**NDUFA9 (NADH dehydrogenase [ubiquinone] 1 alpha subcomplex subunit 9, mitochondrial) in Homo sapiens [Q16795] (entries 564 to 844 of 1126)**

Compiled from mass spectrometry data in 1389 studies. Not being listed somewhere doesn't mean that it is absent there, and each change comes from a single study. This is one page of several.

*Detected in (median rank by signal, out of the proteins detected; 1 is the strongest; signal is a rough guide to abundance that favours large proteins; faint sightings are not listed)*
  amygdala: rank 960 of 1700 (1 study)
  chronic lymphocytic leukemia cells: rank 1400 of 3800 (3 studies, 770 to 1500)
  BT40 cells: rank 1600 of 4600 (1 study)
  testis: rank 1400 of 3900 (2 studies, 1300 to 1600)
  MO3.13 cells: rank 1000 of 2000 (3 studies, 940 to 1200)
  proximal colon: rank 920 of 1600 (1 study)
  MM.1S cells: rank 1800 of 5600 (8 studies, middle half 1600 to 2400)
  BPH1 cells: rank 930 of 1600 (1 study)
  HCC1937 cells: rank 1500 of 4100 (1 study)
  Huh7 cells (Homo sapiens with Severe acute respiratory syndrome coronavirus 2): rank 1800 of 5900 (2 studies, 1200 to 2400)
  JeKo-1 cells: rank 1800 of 5500 (1 study)
  T2 cells: rank 1600 of 4700 (1 study)
  ascending colon: rank 1100 of 2300 (1 study)
  A431 cells: rank 1900 of 6200 (4 studies, 1400 to 2200)
  KG-1a cells: rank 1800 of 6000 (1 study)
  epidermis: rank 1100 of 2300 (3 studies, 620 to 1400)
  NCI-H929 cells: rank 2200 of 8500 (1 study)
  KM12C cells: rank 2000 of 6800 (1 study)
  MDA-MB-231 cells: rank 1700 of 4900 (31 studies, middle half 1300 to 2100)
  breast cell lines: rank 1200 of 2300 (1 study)
  dental pulp stem cells: rank 1600 of 4400 (1 study)
  RKO cells: rank 1800 of 5600 (8 studies, middle half 1400 to 1900)
  CHME3 cells: rank 1500 of 3800 (1 study)
  stem cell-derived islets: rank 1700 of 4700 (1 study)
  SUIT-2.028 cells: rank 1000 of 1700 (1 study)
  SUM159PT cells: rank 1800 of 5600 (5 studies, 1500 to 2600)
  IGROV1 cells: rank 1700 of 5200 (1 study)
  A549-ACE2 cells: rank 1800 of 5700 (3 studies, 1000 to 2000)
  KCNR cells: rank 2300 of 8700 (1 study)
  TIG-3 cells: rank 2000 of 6700 (1 study)
  OE33 cells: rank 1600 of 4600 (2 studies, 970 to 2300)
  CD4+ CAR-T cells: rank 1700 of 5100 (1 study)
  NALM-6 cells: rank 2200 of 8100 (1 study)
  BT-20 cells: rank 1900 of 6000 (2 studies, 1400 to 2400)
  RPE1 cells: rank 1500 of 3800 (4 studies, 1100 to 3200)
  bone marrow reticulocytes: rank 1000 of 1700 (1 study)
  RD cells (Homo sapiens with Enterovirus A71): rank 1300 of 2600 (1 study)
  NCI-H2030 cells: rank 1900 of 5600 (2 studies, 1800 to 1900)
  lung: rank 1400 of 3400 (9 studies, middle half 1300 to 1800)
  monocyte-derived mature dendritic cells (Homo sapiens with Human alphaherpesvirus 2): rank 1500 of 3900 (1 study)
  THP-1 macrophages: rank 1800 of 5500 (7 studies, 1100 to 2400)
  skeletal muscle myotubes: rank 1500 of 3400 (2 studies, 1400 to 1500)
  pancreatic stroma: rank 1100 of 2000 (1 study)
  AGS cells: rank 1800 of 5300 (3 studies, 1400 to 1900)
  H1792 cells: rank 1300 of 2900 (1 study)
  MM6 cells: rank 1900 of 5900 (1 study)
  stratum corneum: rank 1500 of 3500 (1 study)
  pluripotent stem cell-derived neurons: rank 1600 of 4100 (1 study)
  neuroepithelial stem cells: rank 1400 of 3200 (1 study)
  MDA-MB-415 cells: rank 1600 of 4000 (1 study)
  KM12L4a cells: rank 1900 of 5600 (1 study)
  monocytes: rank 1400 of 3000 (3 studies, 630 to 1600)
  pancreatic neuroendocrine neoplasm: rank 2100 of 7000 (1 study)
  trophoblast stem cells: rank 1800 of 5200 (2 studies, 1600 to 2100)
  gingival fibroblasts (Homo sapiens with Human alphaherpesvirus 1): rank 1800 of 5200 (1 study)
  HFFF-TERT fibroblasts (Homo sapiens with Human betaherpesvirus 5): rank 2100 of 7000 (2 studies, 2100 to 2200)
  Flp-In 293 cells: rank 2200 of 7700 (1 study)
  LN-229 cells: rank 1400 of 2900 (1 study)
  PL-21 cells: rank 1900 of 5700 (1 study)
  seminal vesicle: rank 1100 of 1800 (1 study)
  medulla oblongata: rank 1400 of 2900 (1 study)
  A549-ACE2 cells (Homo sapiens with Severe acute respiratory syndrome coronavirus 2): rank 1900 of 5700 (3 studies, 1100 to 2000)
  Kasumi-1 cells: rank 1900 of 5200 (2 studies, 1800 to 1900)
  blood platelets: rank 1100 of 1900 (3 studies, 800 to 1300)
  patient-derived glioblastoma cells: rank 1600 of 4100 (1 study)
  prostate: rank 1300 of 2500 (3 studies, 1000 to 1700)
  epidermis of skin equivalent: rank 1600 of 3700 (1 study)
  Jurkat cells: rank 2100 of 6500 (14 studies, middle half 1500 to 3200)
  WPMY-1 cells: rank 1400 of 3100 (1 study)
  neurons: rank 2000 of 5800 (1 study)
  neural progenitor cells: rank 2200 of 7300 (3 studies, 1100 to 2400)
  HFFF2 cells: rank 2100 of 6700 (1 study)
  THP-1 cells (Homo sapiens with Mycobacterium marinum): rank 1400 of 3100 (1 study)
  thrombus: rank 1300 of 2300 (1 study)
  HCT-15 cells: rank 1900 of 5400 (1 study)
  blood neutrophils: rank 1600 of 3900 (8 studies, middle half 1400 to 1800)
  trigeminal ganglion: rank 1300 of 2300 (1 study)
  THP-1 macrophages (Homo sapiens with Vaccinia virus): rank 2200 of 7200 (1 study)
  SK-N-SH cells: rank 1500 of 3300 (1 study)
  SKM-1 cells: rank 2100 of 6000 (1 study)
  BJ fibroblasts: rank 1300 of 2500 (1 study)
  HFFF-TERT fibroblasts (Homo sapiens with human cytomegalovirus): rank 2000 of 5800 (1 study)
  activated CD4+ T cells: rank 1600 of 3400 (1 study)
  U251 cells: rank 2000 of 5400 (3 studies, 1800 to 2000)
  MAST109 cells: rank 2500 of 8700 (1 study)
  KBM-7 cells: rank 2300 of 7500 (1 study)
  hCMEC/D3 cells: rank 2000 of 5500 (2 studies, 1600 to 2300)
  N/TERT keratinocytes: rank 1800 of 4700 (1 study)
  MFM223 and MDA-MB-231 cells: rank 2200 of 6900 (1 study)
  HPNE cells: rank 1900 of 4900 (1 study)
  HGEK-16 gingival keratinocytes (Homo sapiens with Aggregatibacter actinomycetemcomitans): rank 1500 of 3300 (1 study)
  DLD-1 cells: rank 1800 of 4600 (7 studies, 1200 to 2900)
  MRC-5 cells: rank 1800 of 4700 (2 studies, 1300 to 2400)
  IMR-32 cells: rank 1500 of 3200 (1 study)
  tonsil: rank 1900 of 5000 (1 study)
  coronary artery smooth muscle cells: rank 1600 of 3600 (2 studies, 1500 to 1700)
  JSQ-3 cells: rank 1600 of 3300 (1 study)
  RC-K8 cells: rank 2400 of 7800 (1 study)
  HEK293A cells: rank 1800 of 4400 (1 study)
  SK-N-SH cells (Homo sapiens with Severe acute respiratory syndrome coronavirus 2): rank 1900 of 4600 (1 study)
  mature monocyte-derived dendritic cells: rank 1700 of 3800 (1 study)
  HSB-2 cells: rank 1600 of 3300 (1 study)
  aortic smooth muscle cells: rank 2000 of 5300 (1 study)
  intrahepatic cholangiocarcinoma cell lines: rank 1400 of 2700 (1 study)
  ventricular zone: rank 1400 of 2600 (1 study)
  A549-ACE2 cells (Homo sapiens with Severe acute respiratory syndrome-related coronavirus): rank 2100 of 5700 (1 study)
  intermediate monocytes: rank 1800 of 4100 (1 study)
  intracellular in epithelial cells (Pseudomonas aeruginosa with Homo sapiens): rank 1800 of 4200 (1 study)
  A-498 cells: rank 2000 of 5300 (2 studies, 2000 to 2100)
  gastric tumor tissue immune cells: rank 1100 of 1600 (1 study)
  double-positive cells: rank 2100 of 5800 (1 study)
  SW480 and SW620 cells: rank 1700 of 3700 (1 study)
  BT-549 cells: rank 2200 of 5900 (4 studies, 1100 to 2700)
  HPAC cells: rank 1400 of 2400 (3 studies, 840 to 1600)
  CHLA-266 cells: rank 1500 of 2700 (1 study)
  blood: rank 1700 of 3400 (1 study)
  luminal progenitor cells: rank 2200 of 5800 (1 study)
  ovarian clear cell carcinoma cells: rank 2200 of 6100 (1 study)
  brainstem organoids: rank 1600 of 3000 (1 study)
  NCI-H1568 cells: rank 2400 of 7200 (1 study)
  SQ20B cells: rank 1600 of 3200 (1 study)
  U937 cells: rank 2100 of 5400 (6 studies, 1700 to 2900)
  femoral artery: rank 1700 of 3600 (1 study)
  RCC4 cells: rank 2300 of 6300 (1 study)
  monocyte-derived mature dendritic cells: rank 1800 of 3900 (1 study)
  Capan-2 cells: rank 1700 of 3600 (2 studies, 1500 to 2000)
  bone marrow leukemic blasts: rank 1300 of 2200 (1 study)
  HGEK-16 gingival keratinocytes: rank 1600 of 3100 (1 study)
  HGEK-16 gingival keratinocytes (Homo sapiens with Aggregatibacter aphrophilus): rank 1700 of 3300 (1 study)
  HFFF2 cells (Homo sapiens with Human betaherpesvirus 5): rank 2400 of 6800 (1 study)
  neutrophils: rank 1800 of 3900 (2 studies, 1700 to 1900)
  alveolar type 2 epithelial cells: rank 1500 of 2600 (1 study)
  SW48 cells: rank 1700 of 3400 (1 study)
  SK-N-SH cells (Homo sapiens with Japanese encephalitis virus): rank 1600 of 3200 (1 study)
  SUP-T1 cells: rank 1500 of 2700 (2 studies)
  myoblasts: rank 1700 of 3400 (1 study)
  myoblasts (Homo sapiens with Zika virus): rank 1700 of 3300 (1 study)
  gingival crevicular fluid (Homo sapiens with microbial community): rank 1500 of 2500 (1 study)
  HFFF-TERT fibroblasts (Homo sapiens with Vaccinia virus): rank 2500 of 6900 (2 studies, 1600 to 3300)
  PC-3 and PC-3M cells: rank 1500 of 2600 (1 study)
  Patu-T cells: rank 1600 of 2800 (1 study)
  SK-MEL-147 cells: rank 2600 of 8000 (1 study)
  ECRF24 cells: rank 1700 of 3300 (1 study)
  telencephalic organoids: rank 2300 of 5900 (1 study)
  SK-N-SH cells (Homo sapiens with West Nile virus): rank 1700 of 3200 (1 study)
  B cells: rank 2100 of 4900 (2 studies, 1100 to 3000)
  KM12SM cells: rank 2400 of 6700 (1 study)
  podocytes: rank 1500 of 2700 (2 studies, 1400 to 1700)
  NBL-S cells: rank 1900 of 3900 (1 study)
  HFFF-TERT fibroblasts: rank 2500 of 6900 (2 studies, 1600 to 3400)
  CCRF-CEM cells: rank 1800 of 3600 (1 study)
  amnion: rank 1400 of 2100 (1 study)
  HFF-1 cells (Homo sapiens with Monkeypox virus): rank 1700 of 3000 (1 study)
  adipose-derived stem cells: rank 1700 of 3100 (1 study)
  DU145 cells: rank 2400 of 6200 (2 studies, 1800 to 3000)
  C1R cells: rank 1500 of 2200 (1 study)
  KARPAS-45 cells: rank 1800 of 3400 (1 study)
  HGEK-16 gingival keratinocytes (Homo sapiens with Aggregatibacter aphrophilus with Aggregatibacter actinomycetemcomitans): rank 1800 of 3300 (1 study)
  bone marrow stromal stem cells: rank 1900 of 3700 (1 study)
  Mono-Mac-6 cells: rank 2400 of 6000 (1 study)
  SUIT-2 cells: rank 1500 of 2300 (2 studies, 1400 to 1600)
  Mast97 cells: rank 2900 of 8700 (1 study)
  skin mast cells: rank 1700 of 2900 (1 study)
  AC16 cells (Homo sapiens with Severe acute respiratory syndrome coronavirus 2): rank 2100 of 4400 (1 study)
  monocyte-derived dendritic cells: rank 1400 of 2100 (1 study)
  infrarenal aorta: rank 1500 of 2300 (1 study)
  adipose tissue mast cells: rank 1700 of 3000 (1 study)
  LNCaP AI cells: rank 2600 of 6700 (1 study)
  intestine: rank 1600 of 2600 (1 study)
  fibroblasts (Homo sapiens with human cytomegalovirus): rank 2600 of 6600 (1 study)
  fibroblasts (Homo sapiens with Murine respirovirus): rank 2700 of 7300 (1 study)
  P12-ICHIKAWA cells: rank 1800 of 3300 (1 study)
  QH cells: rank 1900 of 3500 (1 study)
  LS174T cells: rank 2200 of 4700 (2 studies, 1600 to 2800)
  DAOY cells: rank 2500 of 5900 (2 studies, 1200 to 3700)
  H1944 cells: rank 1700 of 2700 (1 study)
  MOLT-16 cells: rank 1900 of 3400 (1 study)
  iPSC-derived astrocytes (Homo sapiens with JC polyomavirus): rank 2900 of 7600 (1 study)
  honeycomb cyst airway: rank 2000 of 3500 (1 study)
  SCC13 cells: rank 2200 of 4400 (1 study)
  Caki-1 cells: rank 1900 of 3400 (1 study)
  UPMM3 cells: rank 1900 of 3200 (1 study)
  pancreatic cancer cell lines: rank 2000 of 3500 (1 study)
  H1975 cells: rank 1800 of 3000 (1 study)
  HaCaT cells (Homo sapiens with Human alphaherpesvirus 1): rank 2600 of 5800 (1 study)
  carotid atherosclerotic plaque: rank 2300 of 4400 (1 study)
  hematopoietic stem cells: rank 2000 of 3500 (1 study)
  HPB-ALL cells: rank 2000 of 3200 (1 study)
  hepatocyte-like cells: rank 2000 of 3300 (1 study)
  bone marrow mesenchymal progenitor cells: rank 2000 of 3500 (1 study)
  PEER cells: rank 2000 of 3400 (1 study)
  fibroblastic foci: rank 1800 of 2700 (1 study)
  anus: rank 1700 of 2600 (1 study)
  Hs 578T cells: rank 2600 of 5600 (2 studies, 2300 to 3000)
  pleura: rank 2600 of 5500 (1 study)
  meibomian gland carcinoma cells: rank 2200 of 3800 (1 study)
  metastatic pancreatic ductal adenocarcinoma tumor: rank 2900 of 7000 (1 study)
  iPSC-derived myoblasts: rank 2700 of 5700 (1 study)
  ACHN cells: rank 2100 of 3400 (1 study)
  hepatic progenitor cells: rank 2100 of 3400 (1 study)
  H226 cells: rank 2000 of 3100 (1 study)
  LM2 cells: rank 3100 of 7400 (1 study)
  OE19 cells: rank 2000 of 3200 (1 study)
  RPTEC/TERT1 cells: rank 2100 of 3300 (2 studies, 1500 to 2700)
  tumor: rank 2900 of 6200 (1 study)
  aortic valve: rank 2300 of 3800 (1 study)
  ML-2 cells: rank 2800 of 5800 (1 study)
  KURAMOCHI cells: rank 2700 of 5100 (1 study)
  LPS141 cells: rank 3100 of 6600 (1 study)
  midbrain organoids: rank 3000 of 6300 (1 study)
  ALL-SIL cells: rank 2200 of 3300 (1 study)
  NCI-H1650 cells: rank 2200 of 3300 (1 study)
  LGG275 astrocytoma cells: rank 2800 of 5300 (1 study)
  KMS-34 cells: rank 2700 of 4700 (1 study)
  LOUCY cells: rank 2400 of 3600 (1 study)
  SCC61 cells: rank 2300 of 3300 (1 study)
  iPSC-derived midbrain progenitor cells: rank 3300 of 6700 (1 study)
  choroid plexus organoids: rank 3300 of 6300 (1 study)
  NLF cells: rank 2500 of 3600 (1 study)
  BeWo b30 cells: rank 2600 of 4000 (1 study)
  HPAF-II cells: rank 3000 of 4900 (1 study)
  endometrium: rank 2700 of 4000 (1 study)
  MD55A3 cells: rank 3900 of 7700 (1 study)
  H9 embryonic stem cells: rank 3100 of 4600 (1 study)
  lymphoma cell lines: rank 5600 of 9100 (1 study)

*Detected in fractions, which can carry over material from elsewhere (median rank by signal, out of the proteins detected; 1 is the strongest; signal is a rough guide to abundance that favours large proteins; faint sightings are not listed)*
  substantia nigra, synaptosomes: rank 40 of 1100 (1 study)
  angular gyrus, sarkosyl-insoluble fraction: rank 110 of 7500 (1 study)
  retina, RIPA buffer extract: rank 120 of 4600 (1 study)
  HEK293F cells, nucleus: rank 130 of 5100 (1 study)
  brain white matter, myelin: rank 120 of 4600 (1 study)
  kidney tubulointerstitium, cellular fraction: rank 87 of 2000 (1 study)
  angular gyrus, Sarkosyl-soluble fraction: rank 130 of 4000 (1 study)
  skeletal muscle, mitochondria-enriched fraction: rank 72 of 1100 (1 study)
  K562 cells, mitochondria: rank 130 of 3100 (1 study)
  NCI-H358 tumoroids, extracellular matrix extract: rank 130 of 2500 (1 study)
  glomerulus, cellular fraction: rank 130 of 2300 (1 study)
  U2OS cells, mitochondrial membranes: rank 180 of 3600 (1 study)
  K562 cells, SMA-resistant membranes: rank 84 of 710 (1 study)
  cerebral cortex, synaptoneurosomes: rank 260 of 5400 (1 study)
  kidney tubulointerstitium, extracellular matrix-enriched fraction: rank 140 of 1500 (1 study)
  retinal pigment epithelium, mitochondria-enriched fraction: rank 250 of 4100 (1 study)
  Jurkat cells, SMA-resistant membranes: rank 160 of 1500 (1 study)
  cerebral cortex, sarkosyl-insoluble fraction: rank 190 of 1800 (1 study)
  HCT116 cells, mitochondria: rank 190 of 1900 (2 studies, 91 to 300)
  L363 cells, cell surface: rank 260 of 3000 (1 study)
  HAP1 cells, mitochondria: rank 250 of 2700 (1 study)
  HCT116 cells, membranes: rank 230 of 2400 (1 study)
  MOLM-13 cells, mitochondria: rank 220 of 2100 (1 study)
  middle frontal gyrus, membranes: rank 200 of 1700 (1 study)
  SK-N-AS cells, plasma membrane: rank 330 of 4400 (1 study)
  cerebral cortex, microvessels: rank 390 of 6100 (1 study)
  HEK293T cells, mitochondria: rank 270 of 2800 (3 studies, 150 to 280)
  HEK293F cells, cytoplasm: rank 390 of 5700 (1 study)
  HEK293 cells, polysome fractions 9-10: rank 270 of 2900 (1 study)
  HL-60 cells, SMA-resistant membranes: rank 200 of 1400 (1 study)
  HEK293 cells, mitochondria: rank 300 of 3100 (6 studies, 170 to 750)
  SH-SY5Y cells, mitochondria: rank 300 of 3000 (1 study)
  U2OS cells, mitochondria-enriched membranes: rank 350 of 3900 (1 study)
  SH-SY5Y cells, cell surface: rank 270 of 2300 (1 study)
  SK-N-BE(2)-C cells, plasma membrane: rank 400 of 4900 (1 study)
  BV-173 cells, cell surface: rank 290 of 2500 (1 study)
  AMO-1 cells, cell surface: rank 320 of 3000 (2 studies, 270 to 380)
  lung adenocarcinoma cell lines, membranes: rank 280 of 2200 (1 study)
  RPMI 8226 cells, cell surface: rank 330 of 2900 (2 studies, 280 to 370)
  induced pluripotent stem cells, mitochondria-enriched membranes: rank 360 of 3300 (1 study)
  liver, low-speed pellet: rank 390 of 3600 (1 study)
  brain microvessels, microvessels: rank 260 of 1600 (1 study)
  RS4;11 cells, cell surface: rank 340 of 2600 (1 study)
  myeloma plasma cells, cell surface: rank 300 of 2000 (1 study)
  EBV B lymphoblastoid cells, cell surface: rank 350 of 2700 (1 study)
  frontal cortex, extracellular matrix: rank 210 of 900 (1 study)
  kidney organoids, extracellular matrix: rank 420 of 3500 (1 study)
  HepG2 cells, mitochondria: rank 300 of 1700 (1 study)
  spinal cord, synaptoneurosomes: rank 570 of 5500 (1 study)
  engineered vascular tissue, ECM-enriched extract (guanidine): rank 690 of 7800 (1 study)
  metastatic melanoma tissue, extracellular vesicles: rank 610 of 6000 (1 study)
  HEK293F cells, microsomes: rank 470 of 3500 (1 study)
  engineered vascular tissue, soluble extract: rank 710 of 8100 (1 study)
  ARH-77 cells, cell surface: rank 400 of 2500 (1 study)
  fetal cortex cerebroids, insoluble extracellular matrix fraction: rank 400 of 2500 (1 study)
  NLF cells, plasma membrane: rank 530 of 4300 (1 study)